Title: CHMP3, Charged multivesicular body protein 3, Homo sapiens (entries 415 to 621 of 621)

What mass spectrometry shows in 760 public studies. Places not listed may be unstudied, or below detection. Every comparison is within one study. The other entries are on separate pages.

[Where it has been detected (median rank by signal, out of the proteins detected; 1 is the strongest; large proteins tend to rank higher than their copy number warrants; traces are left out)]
- HPAF-II cells  no. 3400 of 4900 (1 study)
- K029A cells  no. 3800 of 6300 (1 study)
- GSC456 glioblastoma stem cells  no. 4100 of 7000 (1 study)
- T cells  no. 3600 of 5400 (1 study)
- Mono-Mac-6 cells  no. 3800 of 6000 (1 study)
- NCI-H1568 cells  no. 4100 of 7200 (1 study)
- HFF-1 cells (Homo sapiens with Human betaherpesvirus 5)  no. 3500 of 5100 (1 study)
- SW620 cells  no. 4200 of 7200 (2 studies, 2900 to 5400)
- astrocytes (Homo sapiens with Human immunodeficiency virus 1 with Severe acute respiratory syndrome coronavirus 2)  no. 3700 of 5600 (1 study)
- MM.1S cells  no. 4100 of 6900 (4 studies, 3400 to 5000)
- glioma stem cells  no. 4600 of 8500 (2 studies, 2400 to 6700)
- HEK293T cells (Homo sapiens with Severe acute respiratory syndrome coronavirus 2)  no. 3600 of 5200 (1 study)
- PEO1 cells  no. 4000 of 6300 (1 study)
- HFFF-TERT fibroblasts (Homo sapiens with human cytomegalovirus)  no. 3800 of 5800 (1 study)
- TIG-3 cells  no. 4100 of 6700 (1 study)
- U1 cells (Homo sapiens with Human immunodeficiency virus 1)  no. 4100 of 6400 (1 study)
- PL-21 cells  no. 3800 of 5700 (1 study)
- COR-L24 cells  no. 4700 of 8500 (1 study)
- peripheral blood mononuclear cells  no. 4000 of 6300 (1 study)
- Ewing sarcoma xenograft tumors (Homo sapiens with Mus musculus)  no. 3800 of 5600 (1 study)
- SCaBER cells  no. 3800 of 5400 (1 study)
- MEL202 R625G-DEG cells  no. 4600 of 7900 (1 study)
- OE33 cells  no. 3800 of 5500 (1 study)
- mammary xenograft tumor (Homo sapiens with Mus musculus)  no. 4600 of 8100 (1 study)
- cultured cancer cells  no. 4700 of 8300 (1 study)
- embryonic stem cells  no. 5000 of 9300 (2 studies, 4500 to 5500)
- MEG-01 cells  no. 4400 of 7300 (2 studies, 3900 to 5000)
- lentoid bodies  no. 4800 of 8700 (1 study)
- induced pluripotent stem cells  no. 4700 of 8000 (6 studies, 3000 to 5400)
- MM6 cells  no. 4000 of 5900 (1 study)
- CD4+ T cells  no. 4600 of 7700 (2 studies, 4100 to 5100)
- iPSC-derived endothelial cells  no. 4300 of 6700 (1 study)
- LP-1 cells  no. 4700 of 8100 (1 study)
- UT-7 cells  no. 4000 of 5900 (1 study)
- kidney cortex  no. 4100 of 6200 (1 study)
- proximal tubular epithelial cells  no. 4200 of 6400 (1 study)
- GP2d cells  no. 4200 of 6200 (1 study)
- fibroblasts (Homo sapiens with Human betaherpesvirus 5)  no. 4400 of 6900 (1 study)
- iPSC-derived neuronal cells  no. 4700 of 7600 (1 study)
- LM2 cells  no. 4600 of 7400 (1 study)
- OV231 cells  no. 4600 of 7200 (1 study)
- urothelial cells  no. 4700 of 7500 (1 study)
- SU.86.86 cells  no. 4900 of 7900 (1 study)
- pancreatic neuroendocrine neoplasm  no. 4700 of 7000 (1 study)
- VCaP cells  no. 4700 of 7100 (1 study)
- Ewing sarcoma cells  no. 4800 of 7300 (1 study)
- SNU-C5 cells (Homo sapiens with Escherichia coli)  no. 5300 of 9100 (1 study)
- fibroblasts (Homo sapiens with human cytomegalovirus)  no. 4600 of 6600 (1 study)
- SNU-C5 cells  no. 5000 of 8000 (1 study)
- urothelial cells (Homo sapiens with BK polyomavirus)  no. 4900 of 7500 (1 study)
- RC-K8 cells  no. 5000 of 7800 (1 study)
- trophectoderm-like cells  no. 5400 of 8600 (1 study)
- renal proximal tubular epithelial cells (Homo sapiens with BK polyomavirus)  no. 5000 of 7500 (1 study)
- KYSE-270 cells  no. 5300 of 8300 (1 study)
- renal proximal tubular epithelial cells  no. 5200 of 7500 (1 study)
- OCI-Ly1 cells  no. 5400 of 7900 (1 study)
- NALM-6 cells  no. 5700 of 8100 (1 study)
- D283 Med cells  no. 6500 of 9600 (1 study)

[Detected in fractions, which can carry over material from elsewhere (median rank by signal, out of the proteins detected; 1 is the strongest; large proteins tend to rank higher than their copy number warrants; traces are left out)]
- Caco-2 cells, extracellular vesicles  no. 83 of 1700 (1 study)
- IMR-90 cells, soluble fraction  no. 360 of 7100 (1 study)
- HUVEC, extracellular vesicles (Homo sapiens with Zika virus)  no. 110 of 660 (1 study)
- IMR-90 cells, insoluble fraction  no. 420 of 7300 (1 study)
- HIPEC cells, extracellular vesicles  no. 290 of 2200 (1 study)
- HIPEC cells, extracellular vesicles (Homo sapiens with Human betaherpesvirus 5)  no. 300 of 2300 (1 study)
- LoVo cells, extracellular vesicles  no. 330 of 2000 (1 study)
- HT-29 cells, extracellular vesicles  no. 360 of 2300 (1 study)
- metastatic melanoma tissue, extracellular vesicles  no. 600 of 6000 (1 study)
- MCF10A cells, extracellular vesicles  no. 350 of 2100 (1 study)
- C91/PL cells, virions (Homo sapiens with Human T-lymphotropic virus 1)  no. 380 of 2100 (1 study)
- urine, extracellular vesicles  no. 440 of 2300 (2 studies, 420 to 470)
- ARPE-19 cells, extracellular vesicles  no. 390 of 1700 (1 study)
- amniotic fluid, extracellular vesicles  no. 590 of 3400 (3 studies, 440 to 1200)
- seminal plasma, extracellular vesicles  no. 510 of 2200 (1 study)
- HEK293T cells, extracellular vesicles  no. 740 of 4200 (1 study)
- MDA-MB-231 cells, extracellular vesicles  no. 590 of 2100 (1 study)
- iPSC-derived astrocytes, culture medium  no. 770 of 3100 (1 study)
- A549 cells, late endosomes (Homo sapiens with Influenza A virus)  no. 1300 of 7200 (1 study)
- iPSC-derived astrocytes, extracellular vesicles  no. 910 of 3600 (1 study)
- HBEC34-KT cells, culture medium  no. 1100 of 5000 (1 study)
- iPSC-derived astrocytes, extracellular vesicles (Homo sapiens with JC polyomavirus)  no. 980 of 3600 (1 study)
- SW480 cells, culture medium  no. 1300 of 5100 (1 study)
- brain white matter, myelin  no. 1300 of 4600 (1 study)
- A549 cells, early endosomes (Homo sapiens with Influenza A virus)  no. 1600 of 7400 (1 study)
- neuroblastoma xenograft, plasma membrane  no. 1300 of 4500 (1 study)
- LAPC-4 cells, extracellular vesicles  no. 1500 of 5600 (1 study)
- LS1034 cells, culture medium  no. 1700 of 5700 (1 study)
- engineered vascular tissue, ECM-enriched extract (guanidine)  no. 2000 of 7800 (1 study)

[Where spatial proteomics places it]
- cytoplasm  MRC-5 cells, fibroblasts
- cytosol  HEK293 cells, iNeurons, A549 cells

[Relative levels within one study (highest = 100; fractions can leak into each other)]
- pleura cancer cell lines 100, kidney cancer cell lines 62, central nervous system cancer cell lines 52, soft tissue cancer cell lines 47, down to autonomic ganglia cancer cell lines 26
- SUM185PE cells 100, HCC1937 cells 88, MDA-MB-231 cells 72, MDA-MB-468 cells 72, down to BT-549 cells 41
- foreskin fibroblasts 100, embryoid bodies 30, induced pluripotent stem cells 24
- RKO cells 100, HT-29 cells 81, induced pluripotent stem cells 27
- foreskin fibroblasts 100, embryoid bodies 58, embryonic stem cells 50
- foreskin fibroblasts 100, embryoid bodies 55, embryonic stem cells 46
- G-361 cells 100, SK-MEL-3 cells 93, SH-4 cells 89, RPMI-7951 cells 76, down to A375 cells 45
- Kasumi-10 cells 100, KOPN-8 cells 82, TANOUE cells 73, CCRF-CEM cells 70, down to NALM-6 cells 31
- TT cells 100, COR-L24 cells 83, SU.86.86 cells 57, KYSE-270 cells 47
- CAL-33 cells 100, SK-N-AS cells 75, HEK293T cells 52, Jurkat cells 21
- Hep3B cells 100, SNU-387 cells 79, PH5CH hepatocytes 54, HLF cells 53, down to HuH-6 cells 25
- NCI-H2030 cells 100, NCI-H1975 cells 97, MCF7 cells 91, LPS141 cells 88, down to SK-MEL-2 cells 25
- Hep3B cells 100, SNU-387 cells 78, PH5CH cells 54, PH5CH-LTm cells 54, down to Huh-6 cells 25
- SK-OV-3 cells 100, KURAMOCHI cells 54, JHOC-5 cells 47, CaOV3 cells 46, down to A2780 cells 25
- MDA-MB-231 cells 100, BT-549 cells 36, MCF10A cells 3

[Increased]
- human A375 melanoma cells; gemcitabine (20 nM, 24 h) vs untreated: 2-fold (n=3)
- human A375 melanoma cells; vemurafenib (24 h) vs untreated: 1.6-fold (n=3)
- extracellular vesicles isolated from human amniotic fluid; term vs second trimester gestation: 2.3-fold (n=6)
- human ASC/TERT1 adipose-derived mesenchymal stem cells carrying an empty vector; osteogenic induction for 14 days vs growth medium (day 0), mock control cells: 1.6-fold (n=3)
- human ASC/TERT1 adipose-derived mesenchymal stem cells carrying a control shRNA vector; osteogenic induction for 14 days vs growth medium (day 0), control shRNA cells: 1.6-fold (n=3)
- primary human brain astrocytes cultured from healthy cortical tissue; SARS-CoV-2 infection vs mock: 1.4-fold (n=3)
- large extracellular vesicles isolated from blood plasma of healthy adults; 7 days storage vs immediate processing, citrate tube: 4.2-fold (n=3)
- surgically resected breast tissue from patients with triple-negative breast cancer; triple-negative breast tumor vs matched adjacent non-tumor tissue: 1.8-fold (n=9)
- human BT-549 breast cancer cells vs human MCF-10A breast epithelial cells; BT-549 triple-negative breast cancer cells vs non-tumorigenic MCF-10A cells: 7.4-fold (n=9)
- human Calu-3 cells; SARS-CoV-2 infection (24 h) vs mock: 1.3-fold (n=3)
- human cerebral organoids derived from stem cells; day 25 vs day 0 of differentiation: 1.4-fold (n=4)
- extracellular vesicles isolated from the interstitium of human colon tissue; colon tumour vs non-tumour mucosa: 1.8-fold (n=10)
- colorectal carcinoma tissue vs colorectal adenoma tissue; colorectal cancer vs adenoma: 1.6-fold (n=30)
- 10-week cortical organoids differentiated from human induced pluripotent stem cells vs human induced pluripotent stem cells (UCLiOO017-A-1 line); cortical organoids (IDMA medium) vs undifferentiated iPSCs: 1.7-fold (n=3)
- 10-week cortical organoids differentiated from human induced pluripotent stem cells vs human induced pluripotent stem cells (UCLiOO017-A-1 line); cortical organoids (BrainPhys medium) vs undifferentiated iPSCs: 2.1-fold (n=3)
- human HEK293T cells; chronic heat stress 39 °C for 4 days vs 37 °C, Hsp90α knockout: 1.6-fold (n=3)
- secreted proteins in serum-free conditioned medium of human HS-5 bone marrow stromal cells; LYN knockout vs wild type: quantified only in LYN KO (n=3)
- proliferative early-passage human IMR90 lung fibroblasts; Inflachromene (5 days) vs untreated: 1.5-fold (n=3)
- human hiPSC-derived Ngn2-induced neurons vs human hiPSCs; Ngn2-induced neurons (18 days) vs hiPSCs: 5.6-fold (n=2)
- H9 human embryonic stem cells differentiating into induced neurons by NGN2 induction; day 4 vs day 0 of neuronal differentiation: 2-fold (n=2)
- H9 human embryonic stem cells differentiating into induced neurons by NGN2 induction; day 6 vs day 0 of neuronal differentiation: 2.6-fold (n=2)
- H9 human embryonic stem cells differentiating into induced neurons by NGN2 induction; day 8 vs day 0 of neuronal differentiation: 3.2-fold (n=2)
- H9 human embryonic stem cells differentiating into induced neurons by NGN2 induction; day 10 vs day 0 of neuronal differentiation: 2.6-fold (n=2)
- H9 human embryonic stem cells differentiating into induced neurons by NGN2 induction; day 12 vs day 0 of neuronal differentiation: 2.6-fold (n=2)
- human iPSC-derived cells carrying doxycycline-inducible NGN2, cultured feeder-free; day 7 of neuronal induction vs undifferentiated iPSCs: 1.8-fold (n=3)
- human iPSC-derived cells carrying doxycycline-inducible NGN2, cultured feeder-free; day 14 of neuronal induction vs undifferentiated iPSCs: 1.6-fold (n=3)
- human iPSC-derived cardiomyocytes; day 60 vs day 5 of maturation, cTnC D65A mutant: quantified only in D65A day 60 flat (n=3)
- human induced pluripotent stem cells differentiated into keratinocytes in culture; day 17 of differentiation vs day 0: 3.1-fold (n=5)
- human Ff-I01 iPSCs differentiated into hepatocyte-like cells in 2D culture; day 21 of differentiation vs day 0 iPSCs: 1.6-fold (n=3)
- human MDA-MB-231 breast cancer cells; palbociclib (7 days) vs DMSO, serum-free medium for the last 24 h: 1.3-fold (n=3)
- serum-free culture medium of human MDA-MB-231 breast cancer cells; palbociclib (7 days) vs DMSO: 1.5-fold (n=3)
- human MDA-MB-231 breast cancer cells vs human MCF-10A breast epithelial cells; MDA-MB-231 triple-negative breast cancer cells vs non-tumorigenic MCF-10A cells: 23-fold (n=9)
- mitochondria isolated from human MOLM-13 Cas9-expressing leukemia cells; COX4I1 sgRNA vs control sgRNA: 1.5-fold (n=3)
- human RD embryonal rhabdomyosarcoma cells; STAU1 knockdown vs control: 3.2-fold (n=3)
- human ReNcell neural stem cells differentiated into neurons; day 8 vs day 0 of neuronal induction, 2D culture: 1.4-fold (n=2)
- human ReNcell neural stem cells differentiated into neurons; day 18 vs day 0 of neuronal induction, 2D culture: 1.4-fold (n=2)
- human induced pluripotent stem cell-derived retinal pigment epithelium monolayers; 48 h after enzymatic dissociation vs undissociated monolayer: 1.4-fold (n=3)
- human pluripotent stem cells differentiating into cerebral organoids; 8 days vs 0 min of differentiation: 1.8-fold (n=4)
- human U-2 OS osteosarcoma cells; CPSF6 knockdown vs non-silencing control, both at 32 °C: 1.5-fold (n=4)

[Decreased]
- human 22Rv1 prostate cancer cells vs human RWPE-1 benign prostate epithelial cells; 22Rv1 prostate cancer cells vs benign RWPE-1 cells, both in MEM: 2.2-fold (n=3)
- primary B cells isolated from human peripheral blood and cultured; EBV infection (7 days) vs uninfected: 1.4-fold (n=3)
- primary B cells isolated from human peripheral blood and cultured; EBV infection (14 days) vs uninfected: 1.5-fold (n=3)
- human bone marrow-derived mesenchymal stromal cells expanded in culture; adipogenic differentiation (14 days) vs undifferentiated: 2.7-fold (n=5)
- human Calu-3 lung adenocarcinoma cells; alpha variant SARS-CoV-2 (7 days) vs not infected: 1.5-fold (n=3)
- human EW-3 Ewing sarcoma cells with doxycycline-inducible EWSR1-ERG shRNA; doxycycline-induced EWSR1-ERG knockdown vs untreated: 1.6-fold (n=3)
- patient-derived GNS166 glioma stem cells cultured as adherent neural stem cell cultures; 5 µM FRB44 vs untreated: 1.8-fold (n=4)
- patient-derived GNS166 glioma stem cells cultured as adherent neural stem cell cultures; 5 µM FRB56 vs untreated: 1.5-fold (n=4)
- human HCT116 cells; indisulam (24 h) vs DMSO: 1.7-fold (n=6)
- human HFF-1 foreskin fibroblasts; HCMV infection (72 h) vs mock, in wild-type cells: 1.9-fold (n=4)
- human HFF-1 foreskin fibroblasts; HCMV infection (72 h) vs mock, in ZAP knockout cells: 1.5-fold (n=4)
- human induced pluripotent stem cells 201B7 vs human dermal fibroblasts HDF1388 in culture; iPSC 201B7 vs parental dermal fibroblasts: 3.7-fold (n=3)
- small extracellular vesicles from the supernatant of human iPSC-derived astrocytes; JC polyomavirus infection (day 21) vs mock infection: 1.8-fold (n=4)
- small extracellular vesicles from the supernatant of human iPSC-derived astrocytes; JC polyomavirus infection (day 28) vs mock infection: 1.8-fold (n=4)
- human Ff-I01 iPSCs differentiated into hepatocyte-like cells in 2D culture; day 4 of differentiation vs day 0 iPSCs: 1.5-fold (n=2)
- human Ff-I01 iPSCs differentiated into hepatocyte-like cells in 2D culture; day 7 of differentiation vs day 0 iPSCs: 1.6-fold (n=3)
- human Ff-I01 iPSCs differentiated into hepatocyte-like cells in 2D culture; day 9 of differentiation vs day 0 iPSCs: 1.7-fold (n=3)
- human Ff-I01 iPSCs differentiated into hepatocyte-like cells in 2D culture; day 11 of differentiation vs day 0 iPSCs: 1.6-fold (n=3); this study has 2 more such comparisons
- human K562 cells stably transduced with a lentiviral vector; LIN28A overexpression vs empty vector: 1.4-fold (n=3)
- fresh-frozen tumour tissue from patients with liver or bile duct cancers; hepatocellular carcinoma vs intrahepatic cholangiocarcinoma on normal liver: 2.6-fold (n=6)
- human LM3 hepatocellular carcinoma cells; MALAT1 knockdown vs negative control: quantified only in control (n=3)
- human LNCaP prostate cancer cells vs human RWPE-1 benign prostate epithelial cells; LNCaP prostate cancer cells vs benign RWPE-1 cells, both in MEM: 2.1-fold (n=3)
- human MDA-MB-231 breast cancer cells; Melbourne Medium vs conventional DMEM, both in 2D culture: 1.6-fold (n=4)
- human MDA-MB-231 breast cancer cells; WEHI-092 (10 µM, 24 h) vs DMSO: 1.7-fold (n=5)
- human MDA-MB-231 breast cancer cells; WEHI-092 (10 µM, 24 h) vs DMSO: 1.5-fold (n=4)
- human MDA-MB-231 breast cancer cells; WEHI-092 (24 h) vs DMSO: 1.7-fold (n=5)
- human MHH-ES-1 Ewing sarcoma cells with doxycycline-inducible EWSR1-FLI1 shRNA; doxycycline-induced EWSR1-FLI1 knockdown vs untreated: 1.7-fold (n=3)
- extracellular vesicles secreted by human MOLM-14 acute myeloid leukemia cells; 100 nM crenolanib vs DMSO control: 1.5-fold (n=3)
- extracellular vesicles secreted by human MOLM-14 acute myeloid leukemia cells; 10 nM crenolanib plus 50 nM HPI-1 vs DMSO control: 1.5-fold (n=3)
- in vitro polarized macrophages derived from blood monocytes of healthy donors; M1 polarization (LPS + IFN-gamma) vs M2 polarization (IL-4 + IL-13): 1.8-fold (n=3)
- human OE33 oesophageal adenocarcinoma cells; radioresistant OE33R vs parental radiosensitive OE33P: 1.6-fold (n=4)
- human PaTu-8902 pancreatic cancer cells; 500 nM brequinar (7 days) vs DMSO: 1.6-fold (n=3)
- human PaTu-8902 pancreatic cancer cells; 5 uM brequinar (7 days) vs DMSO: 1.8-fold (n=3)
- human PSN1 pancreatic cancer cells; JNJ-64619178 plus indisulam (96 h) vs DMSO: 1.9-fold (n=8)
- human RWPE-1 benign prostate epithelial cells; KSFM vs MEM culture medium in RWPE-1 cells: 1.7-fold (n=3)
- human SW620 colorectal adenocarcinoma cells vs human SW480 colorectal adenocarcinoma cells; SW620 vs SW480 cells: 1.4-fold (n=3)
- human SW620 colorectal adenocarcinoma cells; Pladienolide B (1.5 nM, 48 h) vs untreated: 1.4-fold (n=3)
- tissue-engineered human veins; reconditioning with whole blood vs decellularized: 1.7-fold (n=15)

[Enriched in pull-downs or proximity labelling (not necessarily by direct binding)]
- anti-p62 immunoprecipitates from human A549 cells vs IgG control immunoprecipitates from human A549 cells; p62 pull-down vs IgG control, untreated cells: 3.8-fold (n=4)
- Virotrap particles released from human HEK293T cells; GAG-BCAP pull-down vs GAG-eDHFR control: 2.1-fold (n=3)
- anti-FLAG Virotrap particle pull-downs from human HEK293T cells; mature ISG15 bait vs eDHFR bait, both with interferon-α for 24 h: 2.3-fold (n=4)
- Virotrap particle anti-FLAG pull-downs from human HEK293T cells; UBXN6 full-length pull-down vs eDHFR control: quantified only in UBXN6 full-length (n=3)
- Virotrap particle anti-FLAG pull-downs from human HEK293T cells; PXN full-length pull-down vs eDHFR control: 2.1-fold (n=3)
- Virotrap particle anti-FLAG pull-downs from human HEK293T cells; PXN N-terminal proteoform pull-down vs eDHFR control: 2.6-fold (n=3)
- immunoprecipitates from human MV4-11 acute myeloid leukemia cells; anti-USP15 IP vs IgG IP, both after mitomycin C: 20-fold (n=3)

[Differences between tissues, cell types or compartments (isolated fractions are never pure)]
- extracellular vesicles isolated by density gradient from postmortem brain tissue of individuals with Alzheimer's disease; density fraction 4 (endo-lysosomal-enriched EVs) vs fraction 1 (plasma membrane-enriched EVs): 2.6-fold higher (n=8)
- extracellular vesicles isolated by density gradient from postmortem brain tissue of individuals with Alzheimer's disease; density fraction 8 vs fraction 1: 3.1-fold higher (n=5)
- Homo sapiens CD4+ T cells; nucleus vs cytosol, resting cells: 4-fold lower (n=3)
- Homo sapiens CD4+ T cells; membrane/organelle fraction vs cytosol, resting cells: 3-fold lower (n=3)
- Homo sapiens; cultured fibroblasts vs cultured keratinocytes: 2.7-fold lower (n=5)
- laser-capture microdissected formalin-fixed lung tissue from humans; fibroblastic foci vs IPF alveoli: 2.4-fold lower (n=12)
- Homo sapiens; fibroblasts vs iPSCs: 4.3-fold higher (n=3)
- Homo sapiens; foreskin fibroblasts vs H9 embryonic stem cells: 2-fold higher (n=3)
- Homo sapiens; foreskin fibroblasts vs HS980 embryonic stem cells: 2.2-fold higher (n=3)
- Homo sapiens HEK293F cells; nuclear fraction vs cytoplasmic fraction: 3.5-fold lower (n=4)
- Homo sapiens; hepatic stellate cells vs hepatocytes: quantified only in Stellate cells (n=3)
- Homo sapiens; HT-29 cells vs iPSCs: 2.9-fold higher (n=3)
- Homo sapiens; HUVECs vs iPSCs: 2.8-fold higher (n=3)
- Homo sapiens; KURAMOCHI vs NIHOVCAR3 cells: 1.5-fold higher (n=6)
- Homo sapiens; RKO cells vs iPSCs: 3.5-fold higher (n=3)

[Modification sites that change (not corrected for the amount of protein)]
- S200 phosphorylation (Q9Y3E7): washed blood platelets from healthy adult volunteers; CRP-XL (10 µg/ml, 5 min) vs resting: 1.4-fold lower (n=5)
- S200 phosphorylation (Q9Y3E7): human skin-derived mast cells cultured from skin; SCF (30 min) vs untreated: 3.3-fold higher (n=3)
- S200 phosphorylation (Q9Y3E7): human skin-derived mast cells cultured from foreskin tissue; SCF (30 min) vs untreated: 3.3-fold higher (n=3)
- S200 phosphorylation (Q9Y3E7): human U251 glioblastoma cells; 10 µM ALGERNON (72 h) vs untreated: 1.5-fold lower (n=4)